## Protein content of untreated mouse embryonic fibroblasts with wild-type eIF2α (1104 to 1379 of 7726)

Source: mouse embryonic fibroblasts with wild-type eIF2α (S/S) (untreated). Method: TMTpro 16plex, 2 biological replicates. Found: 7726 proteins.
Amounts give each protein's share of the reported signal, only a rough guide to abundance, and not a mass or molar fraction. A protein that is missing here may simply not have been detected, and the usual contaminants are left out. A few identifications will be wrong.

Edc4 (Enhancer of mRNA-decapping protein 4) [Q3UJB9]: 0.023%; Mri1 (Methylthioribose-1-phosphate isomerase) [Q9CQT1]: 0.023%; Iars2 (Isoleucine--tRNA ligase, mitochondrial) [Q8BIJ6]: 0.023%; Tmem43 (Transmembrane protein 43) [Q9DBS1]: 0.023%; Vbp1 (Prefoldin subunit 3) [P61759]: 0.023%; Prkag1 (5'-AMP-activated protein kinase subunit gamma-1) [O54950]: 0.023%; Thada (tRNA (32-2'-O)-methyltransferase regulator THADA) [A8C756]: 0.023%; Bub3 (Mitotic checkpoint protein BUB3) [Q9WVA3]: 0.023%; Lrrc40 (Leucine-rich repeat-containing protein 40) [Q9CRC8]: 0.023%.
Kpna4 (Importin subunit alpha-3) [O35343]: 0.023%; Cycs (Cytochrome c, somatic) [P62897]: 0.023%; Urb1 (Nucleolar pre-ribosomal-associated protein 1) [Q571H0]: 0.023%; Rnf20 (E3 ubiquitin-protein ligase BRE1A) [Q5DTM8]: 0.023%; Prpf3 (U4/U6 small nuclear ribonucleoprotein Prp3) [Q922U1]: 0.023%; Kif20a (Kinesin-like protein KIF20A) [P97329]: 0.023%; Snrnp40 (U5 small nuclear ribonucleoprotein 40 kDa protein) [Q6PE01]: 0.023%; Rsu1 (Ras suppressor protein 1) [Q01730]: 0.022%; Clasp2 (CLIP-associating protein 2) [Q8BRT1]: 0.022%.
Tra2b (Transformer-2 protein homolog beta) [P62996]: 0.022%; Srsf7 (Serine/arginine-rich splicing factor 7) [Q8BL97]: 0.022%; Psmd7 (26S proteasome non-ATPase regulatory subunit 7) [P26516]: 0.022%; Itga5 (Integrin alpha-5) [P11688]: 0.022%; Pfdn5 (Prefoldin subunit 5) [Q9WU28]: 0.022%; Prkaa1 (5'-AMP-activated protein kinase catalytic subunit alpha-1) [Q5EG47]: 0.022%; Pkn2 (Serine/threonine-protein kinase N2) [Q8BWW9]: 0.022%; Fam114a1 (Protein Noxp20) [Q9D281]: 0.022%; Sec16a (Protein transport protein Sec16A) [E9QAT4]: 0.022%.
Nup188 (Nucleoporin NUP188) [Q6ZQH8]: 0.022%; Stag2 (Cohesin subunit SA-2) [O35638]: 0.022%; Mif (Macrophage migration inhibitory factor) [P34884]: 0.022%; Erp29 (Endoplasmic reticulum resident protein 29) [P57759]: 0.022%; Atp5c1 (ATP synthase subunit gamma) [A2AKU9]: 0.022%; Csnk2b (Casein kinase II subunit beta) [P67871]: 0.022%; Gipc1 (PDZ domain-containing protein GIPC1) [Q9Z0G0]: 0.022%; Nudcd1 (NudC domain-containing protein 1) [Q6PIP5]: 0.022%; Papss1 (Bifunctional 3'-phosphoadenosine 5'-phosphosulfate synthase 1) [Q60967]: 0.022%.
Gsk3b (Glycogen synthase kinase-3 beta) [Q9WV60]: 0.022%; Gar1 (H/ACA ribonucleoprotein complex subunit 1) [Q9CY66]: 0.022%; Atad2 (ATPase family AAA domain-containing protein 2) [Q8CDM1]: 0.022%; Tnc (Tenascin) [Q80YX1]: 0.022%; Psmd5 (26S proteasome non-ATPase regulatory subunit 5) [Q8BJY1]: 0.022%; Uqcrfs1 (Cytochrome b-c1 complex subunit Rieske, mitochondrial) [Q9CR68]: 0.022%; Uaca (Uveal autoantigen with coiled-coil domains and ankyrin repeats) [Q8CGB3]: 0.022%; Hgs (Hepatocyte growth factor-regulated tyrosine kinase substrate) [Q99LI8]: 0.022%; Ezr (Ezrin) [P26040]: 0.022%.
Gss (Glutathione synthetase) [P51855]: 0.022%; Napa (Alpha-soluble NSF attachment protein) [Q9DB05]: 0.022%; Sbds (Ribosome maturation protein SBDS) [P70122]: 0.022%; Pitpna (Phosphatidylinositol transfer protein alpha isoform) [P53810]: 0.022%; Ebna1bp2 (Probable rRNA-processing protein EBP2) [Q9D903]: 0.022%; Ubqln1 (Ubiquilin-1) [Q8R317]: 0.022%; Txndc12 (Thioredoxin domain-containing protein 12) [Q9CQU0]: 0.022%; Sar1a (Small COPII coat GTPase SAR1A) [P36536]: 0.022%; Drg2 (Developmentally-regulated GTP-binding protein 2) [Q9QXB9]: 0.022%.
Idi1 (Isopentenyl-diphosphate Delta-isomerase 1) [P58044]: 0.022%; Pfdn2 (Prefoldin subunit 2) [O70591]: 0.022%; Rbmxl1 (RNA binding motif protein, X-linked-like-1) [Q91VM5]: 0.022%; S100a10 (Protein S100-A10) [P08207]: 0.022%; Erp44 (Endoplasmic reticulum resident protein 44) [Q9D1Q6]: 0.022%; Timm13 (Mitochondrial import inner membrane translocase subunit Tim13) [P62075]: 0.022%; Ltn1 (E3 ubiquitin-protein ligase listerin) [Q6A009]: 0.022%; Slc25a12 (Electrogenic aspartate/glutamate antiporter SLC25A12, mitochondrial) [Q8BH59]: 0.022%; Pnn (Pinin) [O35691]: 0.022%.
Nherf1 (Na(+)/H(+) exchange regulatory cofactor NHE-RF1) [P70441]: 0.022%; Qki (KH domain-containing RNA-binding protein QKI) [Q9QYS9]: 0.022%; Agps (Alkyldihydroxyacetonephosphate synthase, peroxisomal) [Q8C0I1]: 0.022%; Arf4 (ADP-ribosylation factor 4) [P61750]: 0.022%; Nifk (MKI67 FHA domain-interacting nucleolar phosphoprotein) [Q91VE6]: 0.022%; Arfgef2 (Brefeldin A-inhibited guanine nucleotide-exchange protein 2) [A2A5R2]: 0.022%; Tnpo3 (Transportin-3) [Q6P2B1]: 0.022%; Naa50 (N-alpha-acetyltransferase 50) [Q6PGB6]: 0.022%; Pcolce (Procollagen C-endopeptidase enhancer 1) [Q61398]: 0.022%.
Mov10 (Putative helicase MOV-10) [P23249]: 0.021%; Mlec (Malectin) [Q6ZQI3]: 0.021%; Pbdc1 (Protein PBDC1) [Q9D0B6]: 0.021%; Arhgap1 (Rho GTPase-activating protein 1) [Q5FWK3]: 0.021%; Rab18 (Ras-related protein Rab-18) [P35293]: 0.021%; P3h1 (Prolyl 3-hydroxylase 1) [Q3V1T4]: 0.021%; Bop1 (Ribosome biogenesis protein BOP1) [P97452]: 0.021%; Hnrnpll (Heterogeneous nuclear ribonucleoprotein L-like) [Q921F4]: 0.021%; Myo18a (Unconventional myosin-XVIIIa) [Q9JMH9]: 0.021%.
Nol6 (Nucleolar protein 6) [Q8R5K4]: 0.021%; Ncaph (Condensin complex subunit 2) [Q8C156]: 0.021%; Adnp (Activity-dependent neuroprotector homeobox protein) [Q9Z103]: 0.021%; Ube2o ((E3-independent) E2 ubiquitin-conjugating enzyme UBE2O) [Q6ZPJ3]: 0.021%; Cmtr1 (Cap-specific mRNA (nucleoside-2'-O-)-methyltransferase 1) [Q9DBC3]: 0.021%; Rpap3 (RNA polymerase II-associated protein 3) [Q9D706]: 0.021%; Kifc5b (Kinesin-like protein) [E9PUA5]: 0.021%; Mecr (Enoyl-[acyl-carrier-protein] reductase, mitochondrial) [Q9DCS3]: 0.021%; Arf5 (ADP-ribosylation factor 5) [P84084]: 0.021%.
Rbm17 (Splicing factor 45) [Q8JZX4]: 0.021%; Crtap (Cartilage-associated protein) [Q9CYD3]: 0.021%; Stoml2 (Stomatin-like protein 2, mitochondrial) [Q99JB2]: 0.021%; Usp39 (Ubiquitin carboxyl-terminal hydrolase 39) [Q3TIX9]: 0.021%; Otub1 (Ubiquitin thioesterase OTUB1) [Q7TQI3]: 0.021%; Crk (Adapter molecule crk) [Q64010]: 0.021%; Rps14 (Small ribosomal subunit protein uS11) [P62264]: 0.021%; Bag6 (Large proline-rich protein BAG6) [Q9Z1R2]: 0.021%; Map2k3 (Dual specificity mitogen-activated protein kinase kinase 3) [O09110]: 0.021%.
Csnk2a1 (Casein kinase II subunit alpha) [Q60737]: 0.021%; Ehbp1l1 (EH domain binding protein 1-like 1) [E9QP49]: 0.021%; Hspa14 (Heat shock 70 kDa protein 14) [Q99M31]: 0.021%; Myo1e (Unconventional myosin-Ie) [E9Q634]: 0.021%; Tfg (PB1 domain-containing protein) [Q9D828]: 0.021%; Wdr75 (WD repeat-containing protein 75) [Q3U821]: 0.021%; Nipbl (Nipped-B-like protein) [Q6KCD5]: 0.021%; Rcn3 (Reticulocalbin-3) [Q8BH97]: 0.021%; Naa25 (N-alpha-acetyltransferase 25, NatB auxiliary subunit) [Q8BWZ3]: 0.021%.
Rnpep (Aminopeptidase B) [Q8VCT3]: 0.021%; Akap12 (A-kinase anchor protein 12) [Q9WTQ5]: 0.021%; Dhrs1 (Dehydrogenase/reductase SDR family member 1) [Q99L04]: 0.021%; Rpl34 (Large ribosomal subunit protein eL34) [Q9D1R9]: 0.021%; Ube2i (SUMO-conjugating enzyme UBC9) [P63280]: 0.021%; Dido1 (Death-inducer obliterator 1) [Q8C9B9]: 0.021%; Grb10 (Growth factor receptor-bound protein 10) [Q60760]: 0.021%; Acsf2 (Medium-chain acyl-CoA ligase ACSF2, mitochondrial) [Q8VCW8]: 0.021%; Bod1l (Biorientation of chromosomes in cell division protein 1-like 1) [E9Q6J5]: 0.021%.
Plin2 (Perilipin-2) [P43883]: 0.021%; Fndc3b (Fibronectin type III domain-containing protein 3B) [Q6NWW9]: 0.021%; Tmod3 (Tropomodulin-3) [Q9JHJ0]: 0.021%; Ndc80 (Kinetochore protein NDC80 homolog) [Q9D0F1]: 0.021%; Gigyf2 (GRB10-interacting GYF protein 2) [Q6Y7W8]: 0.021%; Bin1 (Myc box-dependent-interacting protein 1) [O08539]: 0.021%; Rad21 (Double-strand-break repair protein rad21 homolog) [Q61550]: 0.021%; Gsr (Glutathione reductase, mitochondrial) [P47791]: 0.021%; Rap1a (Ras-related protein Rap-1A) [P62835]: 0.021%.
Mad1l1 (Mitotic spindle assembly checkpoint protein MAD1) [Q9WTX8]: 0.021%; Rab5c (Ras-related protein Rab-5C) [P35278]: 0.021%; Myo1b (Unconventional myosin-Ib) [P46735]: 0.021%; Uchl5 (Ubiquitin carboxyl-terminal hydrolase isozyme L5) [Q9WUP7]: 0.021%; Washc2 (WASH complex subunit 2) [Q6PGL7]: 0.02%; Ascc3 (Activating signal cointegrator 1 complex subunit 3) [E9PZJ8]: 0.02%; Fubp3 (Far upstream element (FUSE) binding protein 3) [A2AJ72]: 0.02%; Sbno1 (Protein strawberry notch homolog 1) [Q689Z5]: 0.02%; Trip11 (Thyroid hormone receptor interactor 11) [E9Q512]: 0.02%.
Snrpb2 (U2 small nuclear ribonucleoprotein B'') [Q9CQI7]: 0.02%; Yme1l1 (ATP-dependent zinc metalloprotease YME1L1) [O88967]: 0.02%; Psmd4 (26S proteasome non-ATPase regulatory subunit 4) [Q3ULG4]: 0.02%; Psmb1 (Proteasome subunit beta type-1) [O09061]: 0.02%; Ddah1 (N(G),N(G)-dimethylarginine dimethylaminohydrolase 1) [Q9CWS0]: 0.02%; Gclc (Glutamate--cysteine ligase catalytic subunit) [P97494]: 0.02%; Ube2m (NEDD8-conjugating enzyme Ubc12) [P61082]: 0.02%; Nhlrc2 (NHL repeat-containing protein 2) [Q8BZW8]: 0.02%; Kif2c (Kinesin-like protein KIF2C) [Q922S8]: 0.02%.
Bag3 (BAG family molecular chaperone regulator 3) [Q9JLV1]: 0.02%; Cdc73 (Parafibromin) [Q8JZM7]: 0.02%; Rbm26 (RNA-binding protein 26) [E9PYZ7]: 0.02%; Ndufa4 (Cytochrome c oxidase subunit NDUFA4) [Q62425]: 0.02%; Racgap1 (Rac GTPase-activating protein 1) [Q9WVM1]: 0.02%; Sgta (Small glutamine-rich tetratricopeptide repeat-containing protein alpha) [Q8BJU0]: 0.02%; Ptgr1 (Prostaglandin reductase 1) [Q91YR9]: 0.02%; Dab2 (Disabled homolog 2) [P98078]: 0.02%; Gls (Glutaminase kidney isoform, mitochondrial) [D3Z7P3]: 0.02%.
Anxa11 (Annexin A11) [P97384]: 0.02%; Cox6b1 (Cytochrome c oxidase subunit 6B1) [P56391]: 0.02%; Psme2 (Proteasome activator complex subunit 2) [P97372]: 0.02%; Fam98b (Protein FAM98B) [Q80VD1]: 0.02%; Vdac3 (Non-selective voltage-gated ion channel VDAC3) [Q60931]: 0.02%; Rpl35 (Large ribosomal subunit protein uL29) [Q6ZWV7]: 0.02%; Spag9 (C-Jun-amino-terminal kinase-interacting protein 4) [Q58A65]: 0.02%; Rbm28 (RNA-binding protein 28) [Q8CGC6]: 0.02%; Mthfd2 (Bifunctional methylenetetrahydrofolate dehydrogenase/cyclohydrolase, mitochondrial) [P18155]: 0.02%.
Pgls (6-phosphogluconolactonase) [Q9CQ60]: 0.02%; Dnpep (Aspartyl aminopeptidase) [Q9Z2W0]: 0.02%; Anxa7 (Annexin A7) [Q07076]: 0.02%; Ctr9 (RNA polymerase-associated protein CTR9 homolog) [Q62018]: 0.02%; Cobll1 (Cordon-bleu protein-like 1) [Q3UMF0]: 0.02%; Srsf5 (Serine/arginine-rich splicing factor 5) [O35326]: 0.02%; Bgn (Biglycan) [P28653]: 0.02%; Npc2 (NPC intracellular cholesterol transporter 2) [Q9Z0J0]: 0.02%; Afdn (Afadin) [Q9QZQ1]: 0.02%.
Gnl2 (Nucleolar GTP-binding protein 2) [Q99LH1]: 0.02%; Cbr1 (Carbonyl reductase [NADPH] 1) [P48758]: 0.02%; Pc (Pyruvate carboxylase, mitochondrial) [Q05920]: 0.02%; Nup85 (Nuclear pore complex protein Nup85) [Q8R480]: 0.02%; Cyld (Ubiquitin carboxyl-terminal hydrolase CYLD) [Q80TQ2]: 0.02%; Lsm2 (U6 snRNA-associated Sm-like protein LSm2) [O35900]: 0.02%; Cul4a (Cullin-4A) [Q3TCH7]: 0.02%; Syne3 (Nesprin-3) [Q4FZC9]: 0.02%; Fto (Alpha-ketoglutarate-dependent dioxygenase FTO) [Q8BGW1]: 0.02%.
Atp5po (ATP synthase peripheral stalk subunit OSCP, mitochondrial) [Q9DB20]: 0.02%; Hmox2 (Heme oxygenase 2) [O70252]: 0.02%; Pus7 (Pseudouridylate synthase 7 homolog) [Q91VU7]: 0.02%; Psme4 (Proteasome activator complex subunit 4) [Q5SSW2]: 0.02%; Atp5pb (ATP synthase peripheral stalk subunit b, mitochondrial) [Q9CQQ7]: 0.02%; Usp4 (Ubiquitin carboxyl-terminal hydrolase 4) [P35123]: 0.02%; Mtpn (Myotrophin) [P62774]: 0.02%; Psme3 (Proteasome activator complex subunit 3) [P61290]: 0.02%; Ppat (Amidophosphoribosyltransferase) [Q8CIH9]: 0.02%.
Rap1gds1 (Rap1 GTPase-GDP dissociation stimulator 1) [E9Q912]: 0.02%; Hmmr (Hyaluronan mediated motility receptor) [Q00547]: 0.02%; Lonp2 (Lon protease homolog 2, peroxisomal) [Q9DBN5]: 0.02%; Plrg1 (Pleiotropic regulator 1) [Q922V4]: 0.02%; Suclg1 (Succinate--CoA ligase [ADP/GDP-forming] subunit alpha, mitochondrial) [Q9WUM5]: 0.02%; Utp6 (U3 small nucleolar RNA-associated protein 6 homolog) [Q8VCY6]: 0.02%; Fkbp9 (Peptidyl-prolyl cis-trans isomerase FKBP9) [Q9Z247]: 0.02%; Septin9 (Septin-9) [Q80UG5]: 0.02%; Ahctf1 (Protein ELYS) [Q8CJF7]: 0.02%.
Ddx39b (Spliceosome RNA helicase Ddx39b) [Q9Z1N5]: 0.02%; Lman2 (Vesicular integral-membrane protein VIP36) [Q9DBH5]: 0.02%; H6pd (GDH/6PGL endoplasmic bifunctional protein) [Q8CFX1]: 0.02%; Plxna1 (Plexin-A1) [P70206]: 0.02%; Sec23ip (SEC23-interacting protein) [Q6NZC7]: 0.02%; Ufl1 (E3 UFM1-protein ligase 1) [Q8CCJ3]: 0.02%; Myg1 (MYG1 exonuclease) [Q9JK81]: 0.02%; S100a6 (Protein S100-A6) [P14069]: 0.02%; Rpl24 (Large ribosomal subunit protein eL24) [Q8BP67]: 0.019%.
Uba3 (NEDD8-activating enzyme E1 catalytic subunit) [Q8C878]: 0.019%; Tcof1 (Treacle protein) [O08784]: 0.019%; Hadhb (Trifunctional enzyme subunit beta, mitochondrial) [Q99JY0]: 0.019%; Shmt1 (Serine hydroxymethyltransferase, cytosolic) [P50431]: 0.019%; Faf1 (FAS-associated factor 1) [P54731]: 0.019%; Atp6v0d1 (V-type proton ATPase subunit d 1) [P51863]: 0.019%; Srpk1 (SRSF protein kinase 1) [O70551]: 0.019%; Aip (AH receptor-interacting protein) [O08915]: 0.019%; Dnttip2 (Deoxynucleotidyltransferase terminal-interacting protein 2) [Q8R2M2]: 0.019%.
Incenp (Inner centromere protein) [Q9WU62]: 0.019%; Nit2 (Omega-amidase NIT2) [Q9JHW2]: 0.019%; Ublcp1 (Ubiquitin-like domain-containing CTD phosphatase 1) [Q8BGR9]: 0.019%; Nop14 (Nucleolar protein 14) [Q8R3N1]: 0.019%; Dync1i2 (Cytoplasmic dynein 1 intermediate chain 2) [O88487]: 0.019%; Esf1 (ESF1 homolog) [Q3V1V3]: 0.019%; Rab1b (Ras-related protein Rab-1B) [Q9D1G1]: 0.019%; Ap1m1 (AP-1 complex subunit mu-1) [P35585]: 0.019%; Nt5c3a (Cytosolic 5'-nucleotidase 3A) [Q9D020]: 0.019%.
Tbl1x (F-box-like/WD repeat-containing protein TBL1X) [Q9QXE7]: 0.019%; Srsf2 (Serine/arginine-rich splicing factor 2) [Q62093]: 0.019%; Sacm1l (Phosphatidylinositol-3-phosphatase SAC1) [Q9EP69]: 0.019%; Pum1 (Pumilio homolog 1) [Q80U78]: 0.019%; Cpsf2 (Cleavage and polyadenylation specificity factor subunit 2) [O35218]: 0.019%; Nup37 (Nucleoporin Nup37) [Q9CWU9]: 0.019%; Vapb (Vesicle-associated membrane protein-associated protein B) [Q9QY76]: 0.019%; Faf2 (FAS-associated factor 2) [Q3TDN2]: 0.019%; Nisch (Nischarin) [Q80TM9]: 0.019%.
Igf2bp1 (Insulin-like growth factor 2 mRNA-binding protein 1) [O88477]: 0.019%; Aak1 (AP2-associated protein kinase 1) [Q3UHJ0]: 0.019%; Usp24 (Ubiquitin carboxyl-terminal hydrolase 24) [B1AY13]: 0.019%; Bms1 (BMS1 homolog, ribosome assembly protein (Yeast)) [Q6PGF5]: 0.019%; Inf2 (Inverted formin-2) [Q0GNC1]: 0.019%; Pdgfrb (Platelet-derived growth factor receptor beta) [P05622]: 0.019%; Jak1 (Tyrosine-protein kinase JAK1) [P52332]: 0.019%; Sec24b (SEC24 homolog B, COPII coat complex component) [Q80ZX0]: 0.019%; Magohb (Protein mago nashi homolog 2) [Q9CQL1]: 0.019%.
Tbl2 (Transducin beta-like protein 2) [Q9R099]: 0.019%; Tbc1d15 (TBC1 domain family member 15) [Q9CXF4]: 0.019%; Rpl36a (Large ribosomal subunit protein eL42) [P83882]: 0.019%; Stat1 (Signal transducer and activator of transcription 1) [P42225]: 0.019%; Rsl1d1 (Ribosomal L1 domain-containing protein 1) [Q8BVY0]: 0.019%; Lnpep (Leucyl-cystinyl aminopeptidase) [Q8C129]: 0.019%; Dhx36 (ATP-dependent DNA/RNA helicase DHX36) [Q8VHK9]: 0.019%; Bysl (Bystin) [O54825]: 0.019%; Adk (Adenosine kinase) [P55264]: 0.019%.
Rab3gap1 (Rab3 GTPase-activating protein catalytic subunit) [Q80UJ7]: 0.019%; Mrps22 (Small ribosomal subunit protein mS22) [Q9CXW2]: 0.019%; Ehd4 (EH domain-containing protein 4) [Q9EQP2]: 0.019%; Gps1 (COP9 signalosome complex subunit 1) [Q99LD4]: 0.019%; Atrx (Transcriptional regulator ATRX) [Q61687]: 0.019%; Usp19 (Ubiquitin carboxyl-terminal hydrolase 19) [Q3UJD6]: 0.019%; Eif2b3 (Translation initiation factor eIF2B subunit gamma) [B1AUN2]: 0.019%; Ifi204 (Interferon-activable protein 204) [P0DOV2]: 0.019%; Nol11 (Nucleolar protein 11) [Q8BJW5]: 0.019%.
Plin3 (Perilipin-3) [Q9DBG5]: 0.019%; Lss (Lanosterol synthase) [Q8BLN5]: 0.019%; Dnajb4 (DnaJ homolog subfamily B member 4) [Q9D832]: 0.019%; Map3k20 (Mitogen-activated protein kinase kinase kinase 20) [Q9ESL4]: 0.019%; Hmbs (Porphobilinogen deaminase) [P22907]: 0.019%; Aurkb (Aurora kinase B) [O70126]: 0.019%; Picalm (Phosphatidylinositol-binding clathrin assembly protein) [Q7M6Y3]: 0.019%; Pdlim1 (PDZ and LIM domain protein 1) [O70400]: 0.019%; Twf1 (Twinfilin-1) [Q91YR1]: 0.019%.
Cdc23 (Cell division cycle protein 23 homolog) [Q8BGZ4]: 0.019%; Ogfr (Opioid growth factor receptor) [Q99PG2]: 0.019%; Noc3l (Nucleolar complex protein 3 homolog) [Q8VI84]: 0.019%; Fkbp15 (FK506-binding protein 15) [Q6P9Q6]: 0.019%; Nde1 (Nuclear distribution protein nudE homolog 1) [Q9CZA6]: 0.019%; Lman1 (Protein ERGIC-53) [Q9D0F3]: 0.019%.